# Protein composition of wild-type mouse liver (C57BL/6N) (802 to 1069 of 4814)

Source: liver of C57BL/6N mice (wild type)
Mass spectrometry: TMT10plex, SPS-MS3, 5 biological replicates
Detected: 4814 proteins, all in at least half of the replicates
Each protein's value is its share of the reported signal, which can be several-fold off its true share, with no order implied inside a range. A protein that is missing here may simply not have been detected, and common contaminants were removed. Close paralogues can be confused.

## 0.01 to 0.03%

| gene | protein name |
| --- | --- |
| Aadac | Arylacetamide deacetylase |
| Aarsd1 | Alanyl-tRNA editing protein Aarsd1 |
| Acad11 | Acyl-CoA dehydrogenase family member 11 |
| Acad9 | Complex I assembly factor ACAD9, mitochondrial |
| Acadsb | Short/branched chain specific acyl-CoA dehydrogenase, mitochondrial |
| Acin1 | Apoptotic chromatin condensation inducer in the nucleus |
| Acox2 | Peroxisomal acyl-coenzyme A oxidase 2 |
| Acss3 | Acyl-CoA synthetase short-chain family member 3, mitochondrial |
| Actr3 | Actin-related protein 3 |
| Adhfe1 | Hydroxyacid-oxoacid transhydrogenase, mitochondrial |
| Adi1 | Acireductone dioxygenase |
| Afg3l2 | Mitochondrial inner membrane m-AAA protease component AFG3L2 |
| Agmat | Guanidino acid hydrolase, mitochondrial |
| Ak4 | Adenylate kinase 4, mitochondrial |
| Aldh3a2 | Aldehyde dehydrogenase family 3 member A2 |
| Anpep | Aminopeptidase N |
| Anxa4 | Annexin A4 |
| Apoa5 | Apolipoprotein A-V |
| Apool | MICOS complex subunit Mic27 |
| Arpc1b | Actin-related protein 2/3 complex subunit 1B |
| Arpc2 | Actin-related protein 2/3 complex subunit 2 |
| Arpc4 | Actin-related protein 2/3 complex subunit 4 |
| As3mt | Arsenite methyltransferase |
| Asph | Aspartyl/asparaginyl beta-hydroxylase |
| Aspscr1 | Tether containing UBX domain for GLUT4 |
| Atad3a | ATPase family AAA domain-containing protein 3A |
| Atxn2l | Ataxin-2-like protein |
| B2m | Beta-2-microglobulin |
| Baat | Bile acid-CoA:amino acid N-acyltransferase |
| Baiap2 | BAR/IMD domain-containing adapter protein 2 |
| Blvra | Biliverdin reductase A |
| Bpgm | Bisphosphoglycerate mutase |
| C4b | Complement C4-B |
| Ca1 | Carbonic anhydrase 1 |
| Cand1 | Cullin-associated NEDD8-dissociated protein 1 |
| Cast | Calpastatin |
| Cbr4 | 3-oxoacyl-[acyl-carrier-protein] reductase |
| Ccdc47 | PAT complex subunit CCDC47 |
| Ccdc93 | Coiled-coil domain-containing protein 93 |
| Cd2ap | CD2-associated protein |
| Cdc37 | Hsp90 co-chaperone Cdc37 |
| Cdc5l | Cell division cycle 5-like protein |
| Cdk5rap3 | CDK5 regulatory subunit-associated protein 3 |
| Cfl2 | Cofilin-2 |
| Cgnl1 | Cingulin-like protein 1 |
| Chchd3 | MICOS complex subunit Mic19 |
| Chd4 | Chromodomain-helicase-DNA-binding protein 4 |
| Chmp4b | Charged multivesicular body protein 4b |
| Cisd3 | CDGSH iron-sulfur domain-containing protein 3, mitochondrial |
| Clpp | ATP-dependent Clp protease proteolytic subunit, mitochondrial |
| Clu | Clusterin |
| Coasy | Bifunctional coenzyme A synthase |
| Col1a2 | Collagen alpha-2(I) chain |
| Col6a2 | Collagen alpha-2(VI) chain |
| Comt | Catechol O-methyltransferase |
| Copb1 | Coatomer subunit beta |
| Copg1 | Coatomer subunit gamma-1 |
| Cpox | Oxygen-dependent coproporphyrinogen-III oxidase, mitochondrial |
| Csad | Cysteine sulfinic acid decarboxylase |
| Cyb5b | Cytochrome b5 type B |
| Cyc1 | Cytochrome c1, heme protein, mitochondrial |
| Cyp1a2 | Cytochrome P450 1A2 |
| Cyp27a1 | Sterol 26-hydroxylase, mitochondrial |
| Cyp2a5 | Cytochrome P450 2A5 |
| Cyp2e1 | Cytochrome P450 2E1 |
| Ddx17 | Probable ATP-dependent RNA helicase DDX17 |
| Ddx19a | ATP-dependent RNA helicase DDX19A |
| Ddx39b | Spliceosome RNA helicase Ddx39b |
| Dglucy | D-glutamate cyclase, mitochondrial |
| Dhdh | Trans-1,2-dihydrobenzene-1,2-diol dehydrogenase |
| Dhrs4 | Dehydrogenase/reductase SDR family member 4 |
| Dhx9 | ATP-dependent RNA helicase A |
| Diaph1 | Protein diaphanous homolog 1 |
| Dlg1 | Disks large homolog 1 |
| Dnajb4 | DnaJ homolog subfamily B member 4 |
| Dnm1l | Dynamin-1-like protein |
| Dtx3l | E3 ubiquitin-protein ligase DTX3L |
| Dync1li1 | Cytoplasmic dynein 1 light intermediate chain 1 |
| Efhd2 | EF-hand domain-containing protein D2 |
| Ehd1 | EH domain-containing protein 1 |
| Eif3d | Eukaryotic translation initiation factor 3 subunit D |
| Eif3g | Eukaryotic translation initiation factor 3 subunit G |
| Eif3h | Eukaryotic translation initiation factor 3 subunit H |
| Eif3j1/Eif3j2 | Eukaryotic translation initiation factor 3 subunit J-A |
| Eif4g2 | Eukaryotic translation initiation factor 4 gamma 2 |
| Eif4h | Eukaryotic translation initiation factor 4H |
| Eif5 | Eukaryotic translation initiation factor 5 |
| Enpep | Glutamyl aminopeptidase |
| Eps8l2 | Epidermal growth factor receptor kinase substrate 8-like protein 2 |
| Erlin2 | Erlin-2 |
| Erp29 | Endoplasmic reticulum resident protein 29 |
| F2 | Prothrombin |
| Fahd1 | Oxaloacetate tautomerase FAHD1, mitochondrial |
| Fech | Ferrochelatase, mitochondrial |
| Fmo1 | Flavin-containing monooxygenase 1 |
| Fmo3 | Flavin-containing monooxygenase 3 |
| Fus | RNA-binding protein FUS |
| G3bp2 | Ras GTPase-activating protein-binding protein 2 |
| Galk1 | Galactokinase |
| Gcc2 | GRIP and coiled-coil domain-containing protein 2 |
| Gch1 | GTP cyclohydrolase 1 |
| Gck | Hexokinase-4 |
| Gckr | Glucokinase regulatory protein |
| Gk | Glycerol kinase |
| Gldc | Glycine dehydrogenase (decarboxylating), mitochondrial |
| Glod4 | Glyoxalase domain-containing protein 4 |
| Glyat | Glycine N-acyltransferase |
| Golga2 | Golgin subfamily A member 2 |
| Golga3 | Golgin subfamily A member 3 |
| Gpd1l | Glycerol-3-phosphate dehydrogenase 1-like protein |
| Grpel1 | GrpE protein homolog 1, mitochondrial |
| Gss | Glutathione synthetase |
| Gsta1 | Glutathione S-transferase A1 |
| Gstm6 | Glutathione S-transferase Mu 6 |
| Gtpbp1 | GTP-binding protein 1 |
| H2ac20/Hist2h2aa1 | Histone H2A type 2-C |
| Hao1 | 2-Hydroxyacid oxidase 1 |
| Hars1 | Histidine--tRNA ligase, cytoplasmic |
| Hint2 | Adenosine 5'-monophosphoramidase HINT2 |
| Hspa4l | Heat shock 70 kDa protein 4L |
| Igbp1 | Immunoglobulin-binding protein 1 |
| Ighg1 | Ig gamma-1 chain C region secreted form |
| Ighg2b | Immunoglobulin heavy constant gamma 2B |
| Iigp1 | Interferon-inducible GTPase 1 |
| Ilk | Scaffold protein ILK |
| Itgb1 | Integrin beta-1 |
| Itih2 | Inter-alpha-trypsin inhibitor heavy chain H2 |
| Kynu | Kynureninase |
| Lars1 | Leucine--tRNA ligase, cytoplasmic |
| Ldhd | Probable D-lactate dehydrogenase, mitochondrial |
| Lgals9 | Galectin-9 |
| Lipa | Lysosomal acid lipase/cholesteryl ester hydrolase |
| Lonp2 | Lon protease homolog 2, peroxisomal |
| Lrrfip1 | Leucine-rich repeat flightless-interacting protein 1 |
| Map4 | Microtubule-associated protein |
| Mapre1 | Microtubule-associated protein RP/EB family member 1 |
| Mbl2 | Mannose-binding protein C |
| Mccc2 | Methylcrotonoyl-CoA carboxylase beta chain, mitochondrial |
| Mecp2 | Methyl-CpG-binding protein 2 |
| Mecr | Enoyl-[acyl-carrier-protein] reductase, mitochondrial |
| Mesd | LRP chaperone MESD |
| Mogs | Mannosyl-oligosaccharide glucosidase |
| Mpst | 3-mercaptopyruvate sulfurtransferase |
| Mrps22 | Small ribosomal subunit protein mS22 |
| Mtdh | Protein LYRIC |
| Mtus1 | Microtubule-associated tumor suppressor 1 homolog |
| Mup20 | Major urinary protein 20 |
| Mybbp1a | Myb-binding protein 1A |
| Myo6 | Unconventional myosin-VI |
| Naa15 | N-alpha-acetyltransferase 15, NatA auxiliary subunit |
| Naa50 | N-alpha-acetyltransferase 50 |
| Nadk2 | NAD kinase 2, mitochondrial |
| Nap1l4 | Nucleosome assembly protein 1-like 4 |
| Nars1 | Asparagine--tRNA ligase, cytoplasmic |
| Naxe | NAD(P)H-hydrate epimerase |
| Ndufa12 | NADH dehydrogenase [ubiquinone] 1 alpha subcomplex subunit 12 |
| Ndufb5 | NADH dehydrogenase [ubiquinone] 1 beta subcomplex subunit 5, mitochondrial |
| Ndufb9 | NADH dehydrogenase [ubiquinone] 1 beta subcomplex subunit 9 |
| Ndufs8 | NADH dehydrogenase [ubiquinone] iron-sulfur protein 8, mitochondrial |
| Ndufv1 | NADH dehydrogenase [ubiquinone] flavoprotein 1, mitochondrial |
| Nherf2 | Na(+)/H(+) exchange regulatory cofactor NHE-RF2 |
| Nipsnap1 | Protein NipSnap homolog 1 |
| Nme1 | Nucleoside diphosphate kinase A |
| Nsf | Vesicle-fusing ATPase |
| Nudt12 | NAD-capped RNA hydrolase NUDT12 |
| Nudt5 | ADP-sugar pyrophosphatase |
| Nudt7 | Peroxisomal coenzyme A diphosphatase NUDT7 |
| Ostf1 | Osteoclast-stimulating factor 1 |
| Pbld2 | Phenazine biosynthesis-like domain-containing protein 2 |
| Pdap1 | 28 kDa heat- and acid-stable phosphoprotein |
| Pdhx | Pyruvate dehydrogenase protein X component, mitochondrial |
| Pgls | 6-phosphogluconolactonase |
| Phpt1 | 14 kDa phosphohistidine phosphatase |
| Picalm | Phosphatidylinositol-binding clathrin assembly protein |
| Pipox | Peroxisomal sarcosine oxidase |
| Plg | Plasminogen |
| Plin2 | Perilipin-2 |
| Plin3 | Perilipin-3 |
| Pnpt1 | Polyribonucleotide nucleotidyltransferase 1, mitochondrial |
| Ppif | Peptidyl-prolyl cis-trans isomerase F, mitochondrial |
| Ppl | Periplakin |
| Ppm1b | Protein phosphatase 1B |
| Ppp1r7 | Protein phosphatase 1 regulatory subunit 7 |
| Prdx3 | Thioredoxin-dependent peroxide reductase, mitochondrial |
| Prkar2a | cAMP-dependent protein kinase type II-alpha regulatory subunit |
| Prpf40a | Pre-mRNA-processing factor 40 homolog A |
| Prrc1 | Protein PRRC1 |
| Prrc2c | Protein PRRC2C |
| Psip1 | PC4 and SFRS1-interacting protein |
| Psma2 | Proteasome subunit alpha type-2 |
| Psma4 | Proteasome subunit alpha type-4 |
| Psmb1 | Proteasome subunit beta type-1 |
| Psmd3 | 26S proteasome non-ATPase regulatory subunit 3 |
| Psmd4 | 26S proteasome non-ATPase regulatory subunit 4 |
| Ptms | Parathymosin |
| Ptpn11 | Tyrosine-protein phosphatase non-receptor type 11 |
| Puf60 | Poly(U)-binding-splicing factor PUF60 |
| Qars1 | Glutamine--tRNA ligase |
| Qprt | Nicotinate-nucleotide pyrophosphorylase [carboxylating] |
| Rack1 | Small ribosomal subunit protein RACK1 |
| Rad23b | UV excision repair protein RAD23 homolog B |
| Ranbp1 | Ran-specific GTPase-activating protein |
| Rars1 | Arginine--tRNA ligase, cytoplasmic |
| Rbmx | RNA-binding motif protein, X chromosome |
| Rhoa | Transforming protein RhoA |
| Rmdn2 | Regulator of microtubule dynamics protein 2 |
| Rock1 | Rho-associated protein kinase 1 |
| Rpl12 | Large ribosomal subunit protein uL11 |
| Rpl35a | Large ribosomal subunit protein eL33 |
| Rps15 | Small ribosomal subunit protein uS19 |
| Rps28 | Small ribosomal subunit protein eS28 |
| Safb | Scaffold attachment factor B1 |
| Sars1 | Serine--tRNA ligase, cytoplasmic |
| Scarb2 | Lysosome membrane protein 2 |
| Scly | Selenocysteine lyase |
| Scpep1 | Retinoid-inducible serine carboxypeptidase |
| Scrn3 | Secernin-3 |
| Sec16a | Protein transport protein Sec16A |
| Selenbp1 | Methanethiol oxidase |
| Sephs2 | Selenide, water dikinase 2 |
| Serpinb6 | Serpin B6 |
| Serpinh1 | Serpin H1 |
| Set | Protein SET |
| Sf1 | Splicing factor 1 |
| Sh3bgrl | Adapter Sh3bgrl |
| Slc25a11 | Mitochondrial 2-oxoglutarate/malate carrier protein |
| Slc25a22 | Mitochondrial glutamate carrier 1 |
| Slc27a5 | Long-chain fatty acid transport protein 5 |
| Slk | STE20-like serine/threonine-protein kinase |
| Snrnp200 | U5 small nuclear ribonucleoprotein 200 kDa helicase |
| Snx1 | Sorting nexin-1 |
| Snx3 | Sorting nexin-3 |
| Snx5 | Sorting nexin-5 |
| Sorbs1 | Sorbin and SH3 domain containing 1 |
| Sqor | Sulfide:quinone oxidoreductase, mitochondrial |
| Srpra | Signal recognition particle receptor subunit alpha |
| Srrm2 | Serine/arginine repetitive matrix protein 2 |
| Srsf3 | Serine/arginine-rich splicing factor 3 |
| Srsf4 | Serine/arginine-rich splicing factor 4 |
| Srsf6 | Serine/arginine-rich splicing factor 6 |
| Ssb | Lupus La protein homolog |
| Stoml2 | Stomatin-like protein 2, mitochondrial |
| Sult1a1 | Sulfotransferase |
| Sult2a8 | Sulfotransferase 2A8 |
| Suox | Sulfite oxidase, mitochondrial |
| Tbca | Tubulin-specific chaperone A |
| Tcerg1 | Transcription elongation regulator 1 |
| Tecr | Very-long-chain enoyl-CoA reductase |
| Tial1 | Nucleolysin TIAR |
| Tmsb4x | Thymosin beta-4 |
| Tmt1b | Thiol S-methyltransferase TMT1B |
| Tns1 | Tensin-1 |
| Tpd52l2 | Tumor protein D54 |
| Trim28 | Transcription intermediary factor 1-beta |
| Trip11 | Thyroid hormone receptor interactor 11 |
| Ttc38 | Tetratricopeptide repeat protein 38 |
| Txndc5 | Thioredoxin domain-containing protein 5 |
| Txnrd1 | Thioredoxin reductase 1, cytoplasmic |
| Tymp | Thymidine phosphorylase |
| Ubtf | Nucleolar transcription factor 1 |
| Uchl3/Uchl4 | Ubiquitin carboxyl-terminal hydrolase isozyme L3 |
| Uchl5 | Ubiquitin carboxyl-terminal hydrolase isozyme L5 |
| Ugt2a3 | UDP-glucuronosyltransferase 2A3 |
| Ugt2b17 | UDP-glucuronosyltransferase 2B17 |
| Urah | 5-hydroxyisourate hydrolase |
| Vdac2 | Non-selective voltage-gated ion channel VDAC2 |
| Vwa5a | von Willebrand factor A domain-containing protein 5A |
| Washc2 | WASH complex subunit 2 |